# Transcription regulatory protein SNF12 (SNF12) in Saccharomyces cerevisiae [P53628]

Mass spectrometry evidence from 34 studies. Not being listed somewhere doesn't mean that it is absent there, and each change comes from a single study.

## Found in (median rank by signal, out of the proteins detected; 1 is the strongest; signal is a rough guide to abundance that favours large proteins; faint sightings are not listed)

- colonies; rank 1600 of 2500 (1 study)
- cultured cells; rank 2200 of 3900 (27 studies, middle half 1500 to 2700)

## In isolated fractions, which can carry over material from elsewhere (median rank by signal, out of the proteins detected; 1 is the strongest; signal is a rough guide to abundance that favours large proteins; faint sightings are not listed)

- cultured cells, vacuoles; rank 310 of 2000 (1 study)
- cultured cells, soluble fraction; rank 540 of 2700 (1 study)
- cultured cells, chromatin; rank 730 of 4600 (1 study)
- cultured cells, insoluble fraction; rank 900 of 3300 (1 study)

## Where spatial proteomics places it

- nucleus; yeast cells

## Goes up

- Saccharomyces cerevisiae cells | Hsf1 depletion with Msn2/Msn4 deletion vs wild type, at 37 °C for 60 min | 2.5-fold (n=3)
- diploid SK1 budding yeast cells | 10 h vs 0 h in sporulation medium | 2-fold (n=3)

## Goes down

- Saccharomyces cerevisiae P1 strain colonies grown 4 days on GMA medium | psr1 psr2 double deletion vs wild type | 1.7-fold (n=3)
- haploid Saccharomyces cerevisiae cells grown in SCD medium | prior heat shock vs no heat shock, 1 h glucose starvation | 1.7-fold (n=4)

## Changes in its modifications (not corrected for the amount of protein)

- S13 phosphorylation (P53628): Saccharomyces cerevisiae wild-type cells grown in synthetic dextrose complete medium | nitrogen starvation vs exponential growth, wild type | 2.5-fold higher (n=6)
- T21 phosphorylation (P53628): Saccharomyces cerevisiae wild-type cells grown in synthetic dextrose complete medium | nitrogen starvation vs exponential growth, wild type | 2.3-fold higher (n=6)